# Homo sapiens Protein Jade-3 (JADE3) [Q92613]

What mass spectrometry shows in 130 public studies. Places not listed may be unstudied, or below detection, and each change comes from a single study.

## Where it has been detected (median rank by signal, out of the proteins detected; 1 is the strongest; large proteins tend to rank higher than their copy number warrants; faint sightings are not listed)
colon cancer cells; rank 1700 of 6100 (1 study)
brain organoids (Homo sapiens with Oropouche virus); rank 2200 of 5200 (1 study)
T-REx-293 cells; rank 3100 of 8900 (1 study)
SK-MEL-28 cells; rank 3500 of 11000 (1 study)
head and neck squamous cell carcinoma tumor; rank 3300 of 9200 (1 study)
SEM cells; rank 3200 of 8100 (1 study)
Huh7 cells; rank 3700 of 9800 (3 studies, 3100 to 6200)
Jurkat cells; rank 3400 of 7700 (5 studies, 2200 to 6300)
NLF cells; rank 2300 of 3600 (1 study)
NALM-6 cells; rank 3600 of 8100 (1 study)
JeKo-1 cells; rank 3000 of 5500 (1 study)
2-cell embryo; rank 3200 of 6100 (1 study)
HepG2 cells; rank 3800 of 8200 (3 studies, 3800 to 5700)
blastocyst; rank 3300 of 5800 (1 study)
SK-BR-3 cells; rank 3200 of 5600 (1 study)
U2OS cells; rank 3800 of 7700 (2 studies, 3000 to 4600)
SUM159PT cells; rank 3700 of 6800 (2 studies, 3500 to 3900)
D283 Med cells; rank 4400 of 9600 (1 study)
HUVEC-CS cells; rank 3500 of 5900 (1 study)
NCI-H660 cells; rank 4400 of 9500 (1 study)
BT-20 cells; rank 4100 of 8100 (1 study)
germinal vesicle oocytes; rank 3600 of 6000 (1 study)
Merkel cell carcinoma xenograft tumor (Homo sapiens with Mus musculus); rank 4800 of 11000 (1 study)
Flp-In T-REx 293 cells; rank 4200 of 8300 (1 study)
SW620 cells; rank 4000 of 7200 (2 studies, 3500 to 4500)
HEK293 cells; rank 4200 of 7500 (11 studies, middle half 4000 to 5100)
LS180 cells; rank 5100 of 11000 (1 study)
induced pluripotent stem cells; rank 4400 of 7800 (8 studies, middle half 4300 to 4600)
OV231 cells; rank 4300 of 7200 (1 study)
RC-K8 cells; rank 4500 of 7800 (1 study)
hESC-derived organoids; rank 4300 of 7200 (1 study)
HMy2.C1R cells; rank 4500 of 7700 (1 study)
cervical squamous cell carcinoma cells; rank 4100 of 6300 (1 study)
PEO1 cells; rank 4100 of 6300 (1 study)
OVCAR-3 cells; rank 4500 of 7300 (1 study)
1321N1 cells; rank 5400 of 11000 (1 study)
KBM-7 cells; rank 4600 of 7500 (1 study)
HEK293T cells; rank 4500 of 7300 (9 studies, middle half 4400 to 5100)
VL-17A cells; rank 4200 of 6100 (1 study)
HCT116 cells; rank 5000 of 8700 (5 studies, 3900 to 5300)
A673 cells; rank 4300 of 6300 (1 study)
HAP1 cells; rank 4700 of 7200 (3 studies, 4100 to 5500)
QBI-293 cells; rank 4600 of 7000 (1 study)
SW480 cells; rank 5100 of 8200 (2 studies, 4500 to 5600)
SK-MEL-2 cells; rank 4600 of 6600 (1 study)
prostate cancer cells; rank 5600 of 9600 (1 study)
HT-29 cells; rank 4700 of 6800 (1 study)
K562 cells; rank 5100 of 8100 (3 studies, 2300 to 5600)
SH-SY5Y cells; rank 5600 of 9400 (5 studies, 4300 to 6000)
MIA PaCa-2 cells; rank 5100 of 7800 (2 studies, 4600 to 5700)
embryonic stem cells; rank 5600 of 9300 (2 studies, 5600 to 5700)
cancer cell lines; rank 5000 of 7300 (1 study)
OV81.2 cells; rank 5000 of 7200 (1 study)
U937 cells; rank 5000 of 7300 (1 study)
T-ALL cells; rank 5100 of 7500 (1 study)
A375 cells; rank 5600 of 9000 (1 study)
LNCaP cells; rank 5500 of 8800 (1 study)
embryoid bodies; rank 5800 of 9500 (1 study)
iPSC-derived cardiomyocytes; rank 6600 of 11000 (1 study)
HT-1080 cells; rank 5900 of 8900 (1 study)
MCF7 cells; rank 5800 of 8400 (2 studies, 5400 to 6200)
HEK293 Flp-In cells; rank 5800 of 8400 (1 study)
foreskin fibroblasts; rank 6200 of 9000 (1 study)
PC-3 cells; rank 6200 of 9000 (1 study)
MDA-MB-468 cells; rank 6800 of 11000 (1 study)

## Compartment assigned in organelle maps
nucleus; U2OS cells, NCI-H1568 cells, NCI-H1975 cells, NCI-H2009 cells, Flp-In 293 cells, HEK293 cells

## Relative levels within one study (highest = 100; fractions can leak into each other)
MDA-MB-453 cells 100, HCC1599 cells 56, MDA-MB-468 cells 55, SUM185PE cells 49, down to HCC2157 cells 24
Kasumi-10 cells 100, KOPN-8 cells 79, TANOUE cells 71, KARPAS-45 cells 65, down to TALL-104 cells 22
Jurkat cells 100, HEK293T cells 62, SK-N-AS cells 41, CAL-33 cells 16
fractions of neural stem cells: nucleus 100, cytosol 21, whole 17

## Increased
primary B cells isolated from human peripheral blood and cultured | EBV infection (2 days) vs uninfected | 1.4-fold (n=3)
primary B cells isolated from human peripheral blood and cultured | EBV infection (4 days) vs uninfected | 1.6-fold (n=3)
human HEK293 cells | FLAG-UPF3A overexpression vs wild type | quantified only in UPF3A overexpression (n=4)
proliferative early-passage human IMR90 lung fibroblasts | DMAG-17 (3 days) vs untreated | 1.8-fold (n=3)
human induced pluripotent stem cells 201B7 vs human dermal fibroblasts HDF1388 in culture | iPSC 201B7 vs parental dermal fibroblasts | 3.5-fold (n=3)
human iPSC-derived (KOLF2.1J) neurons differentiated for 21 days | HSV-1 (MOI 1, 5 days) vs mock infection | 1.7-fold (n=3)
early-stage non-small cell lung cancer tumours | large cell neuroendocrine carcinoma vs adenocarcinoma | 2.2-fold (n=10)
human PaTu-8902 pancreatic cancer cells | 500 nM brequinar (7 days) vs DMSO | 1.4-fold (n=3)
human PaTu-8902 pancreatic cancer cells | 5 uM brequinar (7 days) vs DMSO | 1.6-fold (n=3)

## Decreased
human A673 Ewing sarcoma cells with doxycycline-inducible EWSR1-FLI1 shRNA | doxycycline-induced EWSR1-FLI1 knockdown vs untreated | 2.9-fold (n=3)
primary B cells isolated from human peripheral blood and cultured | EBV infection (14 days) vs uninfected | 1.4-fold (n=3)
primary B cells isolated from human peripheral blood and cultured | EBV infection (28 days) vs uninfected | 2-fold (n=3)
10-week cortical organoids differentiated from human induced pluripotent stem cells vs human induced pluripotent stem cells (UCLiOO017-A-1 line) | cortical organoids (IDMA medium) vs undifferentiated iPSCs | quantified only in iPSC (n=3)
human HEK-293 cells with a doxycycline-inducible GFP-TDP-43 wild type transgene | doxycycline induction of GFP-TDP-43 wild type vs uninduced | 2.2-fold (n=4)
human HT29 colorectal cancer cells | PHD2 and GSTP1 double knockout vs control | 1.6-fold (n=3)
human IMR90 lung fibroblasts | replicative senescence vs proliferative cells | 1.6-fold (n=4)
human IMR90 lung fibroblasts | replicative senescence vs proliferative | 1.5-fold (n=4)
H9 human embryonic stem cells differentiating into induced neurons by NGN2 induction | day 2 vs day 0 of neuronal differentiation | 1.8-fold (n=2)
H9 human embryonic stem cells differentiating into induced neurons by NGN2 induction | day 4 vs day 0 of neuronal differentiation | 1.6-fold (n=2)
H9 human embryonic stem cells differentiating into induced neurons by NGN2 induction | day 6 vs day 0 of neuronal differentiation | 1.7-fold (n=2)
H9 human embryonic stem cells differentiating into induced neurons by NGN2 induction | day 8 vs day 0 of neuronal differentiation | 1.6-fold (n=2); this study has 2 more such comparisons
human iPSC-derived cells carrying doxycycline-inducible NGN2, cultured feeder-free | day 7 of neuronal induction vs undifferentiated iPSCs | 2.3-fold (n=3)
human iPSC-derived endothelial cells vs human induced pluripotent stem cells | iPSC-derived endothelial cells (day 21) vs undifferentiated iPSCs | 4.1-fold (n=3)
human induced pluripotent stem cells differentiated into keratinocytes in culture | day 17 of differentiation vs day 0 | 2.9-fold (n=5)
human KOLF2.1J iPSCs differentiated into neurons in culture | day 7 of neuronal differentiation vs undifferentiated iPSCs | 3.1-fold (n=5)
human KOLF2.1J iPSCs differentiated into neurons in culture | day 10 of neuronal differentiation vs undifferentiated iPSCs | 6.7-fold (n=5)
human KOLF2.1J iPSCs differentiated into neurons in culture | day 14 of neuronal differentiation vs undifferentiated iPSCs | 11-fold (n=5)
human KOLF2.1J iPSCs differentiated into neurons in culture | day 21 of neuronal differentiation vs undifferentiated iPSCs | 10-fold (n=5)
human KOLF2.1J iPSCs differentiated into neurons in culture | day 28 of neuronal differentiation vs undifferentiated iPSCs | 16-fold (n=5)
human NGN3-inducible iPSC-derived neurons (NGN3m line) differentiated in culture | day 3 vs day 0 of doxycycline-induced NGN3 differentiation | 2.2-fold (n=3)
human Ff-I01 iPSCs differentiated into hepatocyte-like cells in 2D culture | day 4 of differentiation vs day 0 iPSCs | 2.1-fold (n=2)
human Ff-I01 iPSCs differentiated into hepatocyte-like cells in 2D culture | day 11 of differentiation vs day 0 iPSCs | 2-fold (n=3)
human Ff-I01 iPSCs differentiated into hepatocyte-like cells in 2D culture | day 13 of differentiation vs day 0 iPSCs | 2.6-fold (n=3)
human Ff-I01 iPSCs differentiated into hepatocyte-like cells in 2D culture | day 17 of differentiation vs day 0 iPSCs | 3.7-fold (n=2)
human Ff-I01 iPSCs differentiated into hepatocyte-like cells in 2D culture | day 21 of differentiation vs day 0 iPSCs | 3.3-fold (n=3)
human PANC-1 pancreatic cancer cells | RMC-7977 (168 h) vs DMSO | 1.7-fold (n=3)
human SH-SY5Y neuroblastoma cells | differentiated vs undifferentiated, wild type | quantified only in Undiff WT (n=3)
human SH-SY5Y neuroblastoma cells | differentiation for 10 days vs undifferentiated, wild type | 1.9-fold (n=3)
chromatin fraction of human U2OS cells | H2O2 (20 min) vs untreated | 1.8-fold (n=4)
chromatin fraction of human U2OS cells | H2O2 (60 min) vs untreated | 1.6-fold (n=4)

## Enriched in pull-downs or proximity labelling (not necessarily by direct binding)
anti-p62 immunoprecipitates from human A549 cells vs IgG control immunoprecipitates from human A549 cells | p62 pull-down vs IgG control, untreated cells | quantified only in p62 IP untreated (n=4)
BioID streptavidin pull-downs of BirA*-ARGLU1 from human Flp-In T-REx 293 cells vs streptavidin pull-downs of BirA* control from human Flp-In T-REx 293 cells | BirA*-ARGLU1 pull-down vs BirA* alone, both vehicle-treated | quantified only in ARGLU1 vehicle (n=2)
anti-GFP pull-downs from human HEK293 cells | GFP-NRBP1 pull-down vs wild-type cells (no GFP), both treated with 0.5 M sorbitol for 30 min | quantified only in GFP-NRBP1 sorbitol (n=5, technical repeats)
streptavidin pull-downs from human HEK293T (Flp-In T-REx 293) cells with tetracycline-induced expression of the biotin ligase BirA*, grown with biotin | PSMA4-BirA* pull-down vs BirA* alone | 4.4-fold (n=4)
anti-GFP pull-downs from human HEK293T cells | GFP-PP1-NIPP1 pull-down vs GFP alone | quantified only in GFP-PP1-NIPP1 (n=3)

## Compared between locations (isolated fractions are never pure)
Homo sapiens | foreskin fibroblasts vs HS980 embryonic stem cells | 1.4-fold lower (n=3)
human neural stem cells | nucleus vs whole cell input | 4.9-fold higher (n=4)
human neural stem cells | nucleus vs cytosol | 4.8-fold higher (n=4)

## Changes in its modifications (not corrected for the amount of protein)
K371 acetylation (Q92613): human HAP1 cells | MS-275 (3 µM, 24 h) vs untreated | 1.7-fold higher (n=3)
K371 acetylation (Q92613): human HAP1 cells | HDAC3 knockout with catalytically inactive HDAC3 vs wild type | 1.3-fold higher (n=3)
K38 acetylation (Q92613): human HAP1 cells | MS-275 (3 µM, 6 h) vs untreated | 1.8-fold lower (n=3)
K38 acetylation (Q92613): human JJN3 multiple myeloma cells | KANSL2 knockout vs wild type | 1.5-fold higher (n=4)
K735 acetylation (Q92613): human HAP1 cells | MS-275 (3 µM, 24 h) vs untreated | 1.5-fold higher (n=3)
S566 phosphorylation (Q92613): human Jurkat T cells | activation for 18 h vs unstimulated | 1.6-fold lower (n=3)
S566 phosphorylation (Q92613): human OVCAR5 ovarian cancer cells | cisplatin for 24 h vs untreated, V5-CT45 cells | 3.6-fold higher (n=4)
S566 phosphorylation (Q92613): differentiated human SGBS adipocytes at day 12 | 2 µM rosiglitazone vs solvent control | 1.6-fold higher (n=4)
S566 phosphorylation (Q92613): differentiated human SGBS adipocytes at day 12 vs human SGBS preadipocytes | differentiated adipocytes (solvent) vs preadipocytes | 3.2-fold higher (n=4)
S566 phosphorylation (Q92613): human SW-480 colorectal adenocarcinoma cells | LB-100 (4 µM, 12 h) vs untreated | 1.5-fold lower (n=4)
S774 phosphorylation (Q92613): human Jurkat T cells | activation for 6 h vs unstimulated | 1.7-fold higher (n=3)
S774 phosphorylation (Q92613): human SW-480 colorectal adenocarcinoma cells | LB-100 (4 µM, 12 h) vs untreated | 2.4-fold lower (n=4)
S793 phosphorylation (Q92613): human NCI-H358 lung cancer cells | MRTX1257 (24 h) vs DMSO | 2.4-fold lower (n=4)
T678 phosphorylation (Q92613): human HaCaT cells | 10% serum (10 min) vs untreated | 25-fold higher (n=4)
Y733 phosphorylation (Q92613): human ML-1 cells | 10% serum (10 min) vs untreated | 3.7-fold higher (n=4)